**Homo sapiens JPH1, Junctophilin-1 [Q9HDC5]**

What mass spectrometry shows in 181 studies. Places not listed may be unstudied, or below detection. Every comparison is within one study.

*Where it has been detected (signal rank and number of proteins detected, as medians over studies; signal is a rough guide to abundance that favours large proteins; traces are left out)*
skeletal muscle interstitial fluid: rank 190 of 380 (1 study)
soleus muscle: rank 860 of 4700 (2 studies, 560 to 1100)
skeletal muscle: rank 660 of 2100 (16 studies, middle half 510 to 930)
type 2 skeletal muscle fibers: rank 670 of 1900 (1 study)
muscle-tendon tissue: rank 860 of 3000 (1 study)
skeletal muscle fibers: rank 770 of 2200 (7 studies, 540 to 1300)
Ewing sarcoma xenograft tumors (Homo sapiens with Mus musculus): rank 1500 of 5600 (1 study)
type 1 skeletal muscle fibers: rank 1000 of 1900 (1 study)
prefrontal cortex: rank 2500 of 8500 (1 study)
pelvis bone marrow: rank 2100 of 5500 (1 study)
SNU-C5 cells (Homo sapiens with Escherichia coli): rank 2800 of 9100 (1 study)
SNU-C5 cells: rank 2800 of 8000 (1 study)
KBM-7 cells: rank 2800 of 7500 (1 study)
iPSC-derived cardiomyocytes: rank 2600 of 6000 (3 studies, 2200 to 5800)
SK-MEL-147 cells: rank 3100 of 8000 (1 study)
colorectal cancer organoids: rank 2700 of 6200 (1 study)
GSC456 glioblastoma stem cells: rank 2900 of 7000 (1 study)
embryoid bodies: rank 3400 of 9500 (1 study)
22Rv1 cells: rank 2700 of 6000 (3 studies, 2100 to 3400)
Ewing sarcoma cells: rank 3000 of 7300 (1 study)
LNCaP AI cells: rank 2900 of 6700 (1 study)
prostate cancer organoids: rank 3000 of 7100 (1 study)
LS180 cells: rank 3800 of 11000 (1 study)
SU.86.86 cells: rank 3300 of 7900 (1 study)
MEL202 R625G-DEG cells: rank 3300 of 7900 (1 study)
HT-29 cells: rank 3200 of 7100 (2 studies, 2300 to 4100)
dentate gyrus: rank 2600 of 4900 (1 study)
RKO cells: rank 3200 of 7000 (1 study)
OMM2.3 cells: rank 2200 of 3300 (1 study)
glioblastoma primary cells: rank 2200 of 3200 (1 study)
D283 Med cells: rank 3900 of 9600 (1 study)
midbrain organoids: rank 3200 of 6300 (1 study)
CA1 region of hippocampus: rank 3000 of 5300 (1 study)
HAP1 cells: rank 3500 of 7200 (3 studies, 2800 to 6300)
N/TERT-1 keratinocytes: rank 3500 of 6900 (1 study)
anterior lens capsule: rank 3100 of 5500 (1 study)
A431 cells: rank 3800 of 8000 (2 studies, 3300 to 4200)
HEK293 Flp-In cells: rank 3900 of 8400 (1 study)
iPSC-derived cardioids: rank 2900 of 4600 (1 study)
MD55A3 cells: rank 3700 of 7700 (1 study)
LPS141 cells: rank 4000 of 8200 (1 study)
liver: rank 3100 of 4900 (1 study)
vertebra bone marrow: rank 3300 of 5400 (1 study)
KM12L4a cells: rank 3400 of 5600 (1 study)
EOL-1 cells: rank 3500 of 5900 (1 study)
entorhinal cortex: rank 3200 of 4800 (1 study)
H441 cells: rank 4000 of 7700 (2 studies, 3200 to 4900)
Flp-In T-REx 293 cells: rank 4200 of 8300 (1 study)
KM12 cells: rank 3800 of 6700 (1 study)
hippocampus: rank 3400 of 5300 (1 study)
T47D cells: rank 3600 of 5900 (1 study)
perirhinal cortex: rank 3300 of 4900 (1 study)
SW620 cells: rank 4200 of 7900 (1 study)
cardiac organoids: rank 3900 of 6600 (1 study)
GP2d cells: rank 3900 of 6700 (1 study)
OVCAR-8 cells: rank 3800 of 6300 (2 studies, 3500 to 4200)
T-REx-293 cells: rank 4500 of 8900 (1 study)
NCI-H660 cells: rank 4700 of 9500 (1 study)
colon organoids: rank 4200 of 7500 (1 study)
induced pluripotent stem cells: rank 4400 of 7800 (9 studies, middle half 3900 to 4500)
Panc 10.05 cells: rank 3700 of 5500 (1 study)
HEK293 cells: rank 4200 of 7200 (15 studies, middle half 3900 to 5100)
SW1463 cells: rank 4600 of 8600 (1 study)
HEK293T cells: rank 4100 of 6800 (10 studies, middle half 3200 to 4700)
MCF-7 cells: rank 4500 of 7800 (2 studies, 4200 to 4800)
patient-derived tumoroids: rank 4100 of 6600 (1 study)
brain: rank 4000 of 6300 (1 study)
NCI-H929 cells: rank 4800 of 8500 (1 study)
Merkel cell carcinoma xenograft tumor (Homo sapiens with Mus musculus): rank 5300 of 11000 (1 study)
Ishikawa cells: rank 4300 of 6800 (1 study)
prostate cancer cells: rank 5100 of 9600 (1 study)
KCNR cells: rank 4900 of 8700 (1 study)
KYSE-270 cells: rank 4800 of 8300 (1 study)
U-87 MG cells: rank 4600 of 7400 (1 study)
MCF7 and T47D cells: rank 4700 of 7400 (1 study)
HCT116 cells: rank 4900 of 8100 (8 studies, middle half 4000 to 5600)
SW480 cells: rank 4900 of 7900 (1 study)
SUM159PT cells: rank 4500 of 6800 (2 studies, 4400 to 4600)
HT-1080 cells: rank 5100 of 8500 (2 studies, 4500 to 5600)
Jurkat cells: rank 4800 of 7500 (5 studies, 1800 to 6100)
CD4+ T cells: rank 4900 of 7700 (1 study)
SK-MEL-2 cells: rank 5000 of 8000 (1 study)
white matter: rank 4700 of 6900 (1 study)
LS1034 cells: rank 5000 of 7900 (1 study)
293T cells: rank 5000 of 7600 (1 study)
293T cells (Homo sapiens with Severe acute respiratory syndrome coronavirus 2): rank 5000 of 7600 (1 study)
LNCaP cells: rank 5500 of 8800 (1 study)
1321N1 cells: rank 6200 of 11000 (1 study)
PC-3 cells: rank 5400 of 8300 (2 studies, 5200 to 5600)
Calu-3 cells: rank 5100 of 7400 (1 study)
embryonic stem cells: rank 5800 of 9200 (2 studies, 5500 to 6200)
NCI-H2030 cells: rank 5400 of 7900 (1 study)
A375 cells: rank 5800 of 9000 (1 study)
SK-MEL-28 cells: rank 7000 of 11000 (1 study)

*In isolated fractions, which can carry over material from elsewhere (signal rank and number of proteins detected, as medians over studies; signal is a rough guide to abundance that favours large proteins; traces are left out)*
HEK293T cells, SEC61b-positive ER membrane vesicles: rank 300 of 1700 (1 study)
HEK293T cells, REEP5-positive ER membrane vesicles: rank 510 of 3700 (1 study)
skeletal muscle, mitochondria-enriched fraction: rank 290 of 1100 (1 study)
SK-BR-3 cells, membranes: rank 590 of 2500 (1 study)
HEK293T cells, microsomes: rank 1100 of 5600 (1 study)

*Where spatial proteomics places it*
endoplasmic reticulum: HEK293 cells, iNeurons
nuclear outer membrane-endoplasmic reticulum membrane network: HEK293 cells

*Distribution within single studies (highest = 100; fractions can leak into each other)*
bone cancer cell lines 100, pleura cancer cell lines 47, large intestine cancer cell lines 37, upper aerodigestive tract cancer cell lines 33, down to liver cancer cell lines 12
SK-BR-3 cells 100, HCC1569 cells 53, LCC2 cells 41, HCC1187 cells 32, down to HCC70 cells 19
T47D cells 100, SUM149PT cells 77, HCC38 cells 64, MCF7 cells 61, down to CAL-51 cells 28
HCC1599 cells 100, HCC2157 cells 77, MDA-MB-453 cells 49, SUM185PE cells 49, down to BT-549 cells 27
induced pluripotent stem cells 100, RKO cells 64, HT-29 cells 45
ALL-SIL cells 100, HAL-01 cells 65, 697 cells 60, MOLT-4 cells 45, down to HPB-ALL cells 7
SU.86.86 cells 100, KYSE-270 cells 35, COR-L24 cells 20
SK-BR-3 cells membranes 100
Jurkat cells 100, SK-MEL-147 cells 46, A431 cells 42, LPS141 cells 28, down to NCI-H2030 cells 11
fractions of HEK293T cells: REEP5-positive ER membrane vesicles 100, microsomes 14, whole 6
fractions of HEK293T cells: SEC61b-positive ER membrane vesicles 100, microsomes 40, whole 18

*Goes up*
human A1847 ovarian cancer cells; thalidomide-degrader-resistant vs parental: quantified only in Thal-resistant (n=4)
patient-derived GNS166 glioma stem cells cultured as adherent neural stem cell cultures; 5 µM FRB44 vs untreated: 2.3× (n=4)
patient-derived GNS166 glioma stem cells cultured as adherent neural stem cell cultures; 5 µM FRB56 vs untreated: 2× (n=4)
human HCT116 colorectal cancer cells; BRG1 knockout after 8 months vs early time point: 1.4× (n=2)
human HCT116 cells; indisulam (24 h) vs DMSO: 1.8× (n=6)
human HEK293 wild-type cells; hypoxia (1% O2, 1 week) vs normoxia (21% O2): 1.6× (n=3)
human induced pluripotent stem cells 201B7 vs human dermal fibroblasts HDF1388 in culture; iPSC 201B7 vs parental dermal fibroblasts: quantified only in iPSC (n=3)
early-stage non-small cell lung cancer tumours; squamous cell carcinoma vs adenocarcinoma: 1.3× (n=32)
human MCF7 breast cancer cells; long-term estrogen-deprived (LTED) vs parental, both serum-starved and unstimulated: 6.6× (n=3)
human MCF7 breast cancer cells; tamoxifen-resistant (TAMR) vs parental, both serum-starved and unstimulated: 1.8× (n=3)
human MCF7 breast cancer cells; long-term estrogen-deprived (LTED) cells in their own estrogen-free medium vs parental cells in normal medium: 4.8× (n=3)
human MCF7 breast cancer cells; tamoxifen-resistant (TAMR) cells with 4-hydroxytamoxifen vs parental cells in normal medium: 1.8× (n=3)
human MCF7 breast cancer cells; long-term estrogen deprivation vs parental regular medium: 3.9× (n=3)
primary human myotubes differentiated in culture from skeletal muscle myoblasts in serum-free medium; IGF1 supplementation vs none, day 3 of differentiation: 5.4× (n=4)
primary human myotubes differentiated in culture from skeletal muscle myoblasts in serum-free medium; IGF1 supplementation vs none, day 5 of differentiation: 2.4× (n=4)
primary human myotubes differentiated in culture from skeletal muscle myoblasts in serum-free medium; IGF1 supplementation vs none, day 9 of differentiation: 1.6× (n=4)
primary human myotubes differentiated in culture from skeletal muscle myoblasts in serum-free medium; IGF1 supplementation vs none, day 10 of differentiation: 2.1× (n=4); this study has 2 more such comparisons
human SW620 colorectal adenocarcinoma cells vs human SW480 colorectal adenocarcinoma cells; SW620 vs SW480 cells: 1.6× (n=3)

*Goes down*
human CHLA-10 Ewing sarcoma cells with doxycycline-inducible EWSR1-FLI1 shRNA; doxycycline-induced EWSR1-FLI1 knockdown vs untreated: 2× (n=3)
10-week cortical organoids differentiated from human induced pluripotent stem cells vs human induced pluripotent stem cells (UCLiOO017-A-1 line); cortical organoids (IDMA medium) vs undifferentiated iPSCs: quantified only in iPSC (n=3)
embryoid bodies differentiated from human hi12 iPSCs vs human hi12 induced pluripotent stem cells; embryoid bodies vs iPSCs: 1.8× (n=3)
embryoid bodies differentiated from human H9 embryonic stem cells vs human H9 embryonic stem cells; embryoid body differentiation vs undifferentiated stem cells: 1.4× (n=3)
human EW-1 Ewing sarcoma cells with doxycycline-inducible EWSR1-FLI1 shRNA; doxycycline-induced EWSR1-FLI1 knockdown vs untreated: 2.1× (n=3)
human EW-22 Ewing sarcoma cells with doxycycline-inducible EWSR1-FLI1 shRNA; doxycycline-induced EWSR1-FLI1 knockdown vs untreated: 2.6× (n=3)
human HCC827 lung adenocarcinoma cells; gefitinib-resistant HCC827/GR vs parental HCC827: quantified only in HCC827 parental (n=3)
left ventricular myocardium of adult women; non-peripartum cardiomyopathy vs healthy donors: 1.5× (n=4)
human HEK293T cells; miR-34a vs negative control siRNA: 1.5× (n=5)
human HEK293T cells; abasic-modified miR-34a vs negative control siRNA: 1.6× (n=5)
human HEK293T cells; MLN4924 vs DMSO in complete medium: 1.6× (n=4)
human HEK293T cells; MG132 vs DMSO in cysteine-free medium: 1.6× (n=4)
human HEK293T cells; MLN4924 vs DMSO in cysteine-free medium: 1.6× (n=4)
induced hepatocytes differentiated from human iPSCs in culture vs human induced pluripotent stem cells; induced hepatocytes vs iPSCs, both control: quantified only in iPSC control (n=5)
human hiPSC-derived Ngn2-induced neurons vs human hiPSCs; Ngn2-induced neurons (18 days) vs hiPSCs: 57× (n=2)
H9 human embryonic stem cells differentiating into induced neurons by NGN2 induction; day 1 vs day 0 of neuronal differentiation: 2× (n=2)
H9 human embryonic stem cells differentiating into induced neurons by NGN2 induction; day 2 vs day 0 of neuronal differentiation: 3.8× (n=2)
H9 human embryonic stem cells differentiating into induced neurons by NGN2 induction; day 4 vs day 0 of neuronal differentiation: 6× (n=2)
H9 human embryonic stem cells differentiating into induced neurons by NGN2 induction; day 6 vs day 0 of neuronal differentiation: 7.9× (n=2); this study has 3 more such comparisons
human iPSC-derived cells carrying doxycycline-inducible NGN2, cultured feeder-free; day 7 of neuronal induction vs undifferentiated iPSCs: 7.1× (n=3)
human induced pluripotent stem cells differentiated into keratinocytes in culture; day 17 of differentiation vs day 0: 4.1× (n=5)
human KOLF2.1J iPSCs differentiated into neurons in culture; day 3 of neuronal differentiation vs undifferentiated iPSCs: 4.8× (n=5)
human KOLF2.1J iPSCs differentiated into neurons in culture; day 7 of neuronal differentiation vs undifferentiated iPSCs: quantified only in day 0 (n=5)
human KOLF2.1J iPSCs differentiated into neurons in culture; day 10 of neuronal differentiation vs undifferentiated iPSCs: quantified only in day 0 (n=5)
human KOLF2.1J iPSCs differentiated into neurons in culture; day 14 of neuronal differentiation vs undifferentiated iPSCs: quantified only in day 0 (n=5); this study has 2 more such comparisons
liver tissue from patients with hepatocellular carcinoma; hepatocellular carcinoma tumor vs adjacent non-tumor tissue: 2.6× (n=124)
human LNCaP cells; compound T (48 h) vs DMSO: 1.6× (n=3)
human MDA-MB-231 breast cancer cells; palbociclib (7 days) vs DMSO, in serum-containing medium: 1.8× (n=2)
human MDA-MB-231 breast cancer cells; palbociclib (7 days) vs DMSO, serum-free medium for the last 24 h: 1.4× (n=3)
human MHH-ES-1 Ewing sarcoma cells with doxycycline-inducible EWSR1-FLI1 shRNA; doxycycline-induced EWSR1-FLI1 knockdown vs untreated: 3× (n=3)
human OV81.2 ovarian cancer cells; wheldone (1 µM, 24 h) vs DMSO: 3.1× (n=3)
human PaTu-8902 pancreatic cancer cells; 5 uM brequinar (7 days) vs DMSO: 1.8× (n=3)
human POE Ewing sarcoma cells with doxycycline-inducible EWSR1-FLI1 shRNA; doxycycline-induced EWSR1-FLI1 knockdown vs untreated: 1.8× (n=3)
human SKBR3 cells; 10-fold excess cysteine vs complete medium (24 h): 1.5× (n=3)
human SK-ES-1 Ewing sarcoma cells with doxycycline-inducible EWSR1-FLI1 shRNA; doxycycline-induced EWSR1-FLI1 knockdown vs untreated: 3.1× (n=3)
human SW1222 colorectal cancer cells; hypoxia vs normoxia, both at pH 7.4: 1.9× (n=3)
human TC-32 Ewing sarcoma cells with doxycycline-inducible EWSR1-FLI1 shRNA; doxycycline-induced EWSR1-FLI1 knockdown vs untreated: 1.7× (n=3)

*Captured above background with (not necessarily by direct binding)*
anti-GFP pull-downs from human cultured cells; GFP-TAF2-IDR pull-down vs control pull-down: 2.1× (n=4)
anti-HA immunoprecipitates from human HEK293 cells stably expressing GFP or HA-tagged mouse iRhom2; wild-type iRhom2-3xHA pull-down vs GFP control: 2.6× (n=3)
anti-FLAG pull-downs from human Flp-In T-REx HEK293 cells inducibly expressing V5-FLAG-tagged GCase or empty vector; L444P GCase pull-down vs empty vector control: quantified only in L444P GCase (n=2)
streptavidin pull-downs from human Flp-In T-REx HEK293 cells expressing BirA* fusion proteins, treated with tetracycline and biotin; EPHB6-BirA*-FLAG pull-down vs YFP-BirA*-FLAG control: 27× (n=3)
StrepTactin pull-downs from doxycycline-induced human HEK 293 cells overexpressing a Strep-HA-tagged bait; SLC4A4 pull-down vs GFP alone: quantified only in SLC4A4 (n=2)
streptavidin pull-downs of miniTurbo proximity labelling in human Flp-In T-REx 293 cells; LYN-miniTurbo pull-down vs GFP-miniTurbo, both DMSO: 5.9× (n=3)
streptavidin pull-downs from human HEK293T cells; miniTurbo-CSNK1G1 (30 min biotin) vs miniTurbo-V5 alone (60 min biotin): quantified only in CK1γ1 bait (n=3)
streptavidin pull-downs of biotinylated proteins from human HEK293T cells transiently expressing APEX2 fusion proteins; GPER1-APEX2 proximity labelling vs APEX2-NES control: 2.4× (n=3)
streptavidin pull-downs from ER membrane fractions of human HEK293T cells treated with oleic acid; TurboID-TMEM120A vs TurboID-NES: 11× (n=3)
streptavidin pull-downs from human HEK293 T-REx cells expressing BirA*-FLAG fusions, induced with tetracycline and treated with biotin; EPHA2-BirA*-FLAG BioID vs YFP-BirA*-FLAG control: 31× (n=3)
streptavidin pull-downs of miniTurbo proximity labelling in human KBM7 cells; APH1A-miniTurbo pull-down vs GFP-miniTurbo, both DMSO: 6× (n=3)
BioID streptavidin pull-downs from human melanoma cells; MCAM-BirA*-HA pull-down vs Lyn11-BirA*-HA pull-down: 2.6× (n=3)
BioID proximity-labelled proteins from human T-REx HEK293 cells; NS2A BioID vs negative control: 8.1× (n=3)
BioID proximity-labelled proteins from human T-REx HEK293 cells; NS4A BioID vs negative control: 9.2× (n=4)
BioID proximity-labelled proteins from human T-REx HEK293 cells; NS4B BioID vs negative control: 8.2× (n=4)

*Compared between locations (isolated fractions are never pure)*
Homo sapiens HEK293F cells; nuclear fraction vs cytoplasmic fraction: 3× higher (n=4)
human HEK293T cells expressing cleavable epitope-tagged REEP5; microsomes vs cell lysate: 2.2× higher (n=3)
human HEK293T cells expressing cleavable epitope-tagged SEC61b; microsomes vs cell lysate: 2× higher (n=3)
Homo sapiens; HT-29 cells vs iPSCs: 2.2× lower (n=3)
Homo sapiens; RKO cells vs iPSCs: 1.6× lower (n=3)
Homo sapiens skeletal muscle; type II vs type I fibers, before training: 2× higher (n=12)
Homo sapiens skeletal muscle; type II vs type I fibers, before training: 1.8× higher (n=12)
Homo sapiens skeletal muscle fibers; fast-twitch vs slow-twitch fibers, before training: 1.9× higher (n=5)
Homo sapiens; type 2 vs type 1 fibres, before training: 1.8× higher (n=4)

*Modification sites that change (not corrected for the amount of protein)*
S165 phosphorylation (Q9HDC5): human OVCAR5 ovarian cancer cells; cisplatin for 24 h vs untreated, V5-CT45 cells: 2× higher (n=4)
S216 phosphorylation (Q9HDC5): human NCI-H358 lung cancer cells; MRTX1257 (24 h) vs DMSO: 1.4× lower (n=4)
S216 phosphorylation (Q9HDC5): human MCF7 breast cancer cells; long-term estrogen-deprived (LTED) vs parental, both serum-starved and unstimulated: 8× higher (n=3)
S216 phosphorylation (Q9HDC5): human SW-480 colorectal adenocarcinoma cells; LB-100 (4 µM, 12 h) vs untreated: 1.5× higher (n=4)
S220 phosphorylation (Q9HDC5): human BT-474 cells; 10% serum (10 min) vs untreated: 3.9× lower (n=4)
S452 phosphorylation (Q9HDC5): human MCF7 breast cancer cells; long-term estrogen-deprived (LTED) vs parental, both serum-starved and unstimulated: 17× higher (n=3)
S452 phosphorylation (Q9HDC5): human pluripotent stem cells differentiating into cerebral organoids; 8 days vs 0 min of differentiation: 1.8× lower (n=4)
S469 phosphorylation (Q9HDC5): human HCT116 cells; Salmonella infection (30 min) vs uninfected: 2.2× lower (n=3)
S469 phosphorylation (Q9HDC5): human HCT116 cells; Salmonella infection (2 h) vs uninfected: 2.2× lower (n=3)
S469 phosphorylation (Q9HDC5): human MCF7 breast cancer cells; long-term estrogen-deprived (LTED) vs parental, both serum-starved and unstimulated: 8.3× higher (n=3)
S475 phosphorylation (Q9HDC5): human pluripotent stem cells differentiating into cerebral organoids; 8 days vs 0 min of differentiation: 2.2× lower (n=4)
S475 and/or S478 phosphorylation (Q9HDC5): human U251 glioblastoma cells; 10 µM L41 (72 h) vs untreated: 1.8× lower (n=4)
S585 phosphorylation (Q9HDC5): human DLD-1 cells; 10% serum (10 min) vs untreated: 3.7× higher (n=4)
T448 phosphorylation (Q9HDC5): human MCF7 breast cancer cells; long-term estrogen-deprived (LTED) vs parental, both serum-starved and unstimulated: 17× higher (n=3)
T461 and/or S465 phosphorylation (Q9HDC5): human MCF7 breast cancer cells; long-term estrogen-deprived (LTED) vs parental, both serum-starved and unstimulated: 9.5× higher (n=3)
T461 and/or S465 phosphorylation (Q9HDC5): human MCF7 breast cancer cells; tamoxifen-resistant (TAMR) vs parental, both serum-starved and unstimulated: 3.6× higher (n=3)